Title: Threitol

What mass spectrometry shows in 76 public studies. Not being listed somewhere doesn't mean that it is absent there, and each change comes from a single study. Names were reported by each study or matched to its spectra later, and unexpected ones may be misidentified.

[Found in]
• blood plasma (Homo sapiens); 11 studies
• blood serum (Homo sapiens); 7 studies
• blood serum (Mus musculus); 6 studies
• feces (Homo sapiens); 5 studies
• kidney (Mus musculus); 4 studies
• blood plasma (Mus musculus); 3 studies
• cerebrospinal fluid (Homo sapiens); 2 studies
• liver (Homo sapiens); 2 studies
• liver (Mus musculus); 2 studies
• shoot (Arabidopsis thaliana); 1 study
• seedling shoots (Arabidopsis thaliana); 1 study
• blood plasma (Bos taurus); 1 study
• uterine fluid (Bos taurus); 1 study
• duodenum (Canis lupus familiaris); 1 study
• ileum (Canis lupus familiaris); 1 study
• colon (Canis lupus familiaris); 1 study
• rectum (Canis lupus familiaris); 1 study
• brain (Danio rerio); 1 study
• eye (Danio rerio); 1 study
• fin (Danio rerio); 1 study
• heart (Danio rerio); 1 study
• intestine (Danio rerio); 1 study
• liver (Danio rerio); 1 study
• muscle (Danio rerio); 1 study
• blood serum (Danio rerio); 1 study
• whole body (Drosophila melanogaster); 1 study
• head (Drosophila melanogaster); 1 study
• feces (Felis catus); 1 study
• PC-3 cells (Homo sapiens); 1 study
• breast milk (Homo sapiens); 1 study
• feces (Homo sapiens with microbial community); 1 study
• saliva (Homo sapiens); 1 study
• urine (Homo sapiens); 1 study
• cerebellum (Homo sapiens); 1 study
• inferior temporal gyrus (Homo sapiens); 1 study
• red blood cells (Homo sapiens); 1 study
• HEK293 cells (Homo sapiens); 1 study
• HEK293T cells (Homo sapiens); 1 study
• embryo (Hordeum vulgare); 1 study
• seed (Lens culinaris); 1 study
• brain (Mesocricetus auratus); 1 study
• blood plasma (Mirounga angustirostris); 1 study
• lung (Mus musculus); 1 study
• blood serum (Mus musculus with Pseudomonas aeruginosa); 1 study
• cecal contents (Mus musculus with Clostridium sporogenes); 1 study
• feces (Mus musculus with Clostridium sporogenes); 1 study
• urine (Mus musculus); 1 study
• heart ventricle (Mus musculus); 1 study
• skeletal muscle (Mus musculus); 1 study
• subcutaneous adipose tissue (Mus musculus); 1 study
• brain (Mus musculus); 1 study
• cerebral cortex (Mus musculus); 1 study
• extensor digitorum longus muscle (Mus musculus); 1 study
• soleus muscle (Mus musculus); 1 study
• leaf (Nicotiana tabacum); 1 study
• leaf (Nicotiana tabacum with Cucumber mosaic virus); 1 study
• caryopsis (Oryza sativa); 1 study
• whole plant (Oryza sativa); 1 study
• leaf (Panicum maximum); 1 study
• fruit (Phoenix dactylifera); 1 study
• fruit (Prunus armeniaca); 1 study
• cultured cells (Saccharomyces cerevisiae); 1 study
• feces (Sus scrofa); 1 study
• feces (Sus scrofa with Escherichia coli); 1 study
• seed (Vigna unguiculata); 1 study
• wine (Vitis vinifera); 1 study
• leaf (Zea mays); 1 study
• feces (microbial community with Canis lupus familiaris); 1 study
• feces (microbial community with Homo sapiens); 1 study
• cultured cells (microbial community); 1 study

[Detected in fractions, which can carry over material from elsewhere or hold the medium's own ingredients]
• cultured cells, culture medium (Acinetobacter johnsonii); 1 study
• cultured cells, culture medium (Acinetobacter radioresistens); 1 study
• leaf, apoplastic fluid (Arabidopsis thaliana); 1 study
• cultured cells, culture medium (Escherichia coli); 1 study
• cultured cells, culture medium (Veillonella parvula); 1 study

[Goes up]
• mature seeds (caryopses) of rice; cultivar Kasalath (indica) vs cultivar Nipponbare (japonica): 5.5-fold (n=4)
• Saccharomyces cerevisiae cells grown in YPAD medium; concanamycin A vs DMSO, wild-type: 6.2-fold (n=4)
• Saccharomyces cerevisiae cells grown in SD medium with leucine; concanamycin A vs DMSO, wild-type: 2.8-fold (n=3)
• Saccharomyces cerevisiae cells grown in SD medium with leucine; concanamycin A vs DMSO, vps27 knockout: 2.1-fold (n=4)
• feces of infants and young children; age 2 months vs birth: 2.4-fold (n=40)
• feces of infants and young children; age 6 months vs birth: 1.8-fold (n=40)
• feces of children; 14 months vs 6 months of age: 2.2-fold (n=192)
• human feces; Crohn's disease vs healthy controls: 2.2-fold (n=27)
• seeds of cowpea (Vigna unguiculata); germinated 24 h (30 °C, 6 h light, 110% water) vs soaked 5 h: 3.6-fold (n=3)
• seeds of cowpea (Vigna unguiculata); 35 °C vs 25 °C germination, both dark and 80% water: 3.8-fold (n=3)

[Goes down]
• Saccharomyces cerevisiae cells grown in YPAD medium; rapamycin vs DMSO, gem1 knockout: 1.7-fold (n=4)
• feces of healthy adult domestic shorthair cats; clindamycin with placebo (days 26-28) vs baseline: 4.1-fold (n=8)
• feces of healthy adult domestic shorthair cats; clindamycin with synbiotic (days 26-28) vs baseline: 3.6-fold (n=8)
• feces of healthy adult domestic shorthair research cats; clindamycin with placebo (end of 21-day treatment) vs baseline: 2.4-fold (n=4)
• kidney cortex of male Sprague Dawley rats; moderate hyperglycemia (intensive insulin) vs severe hyperglycemia (standard insulin) in streptozotocin diabetes: 1.6-fold (n=12)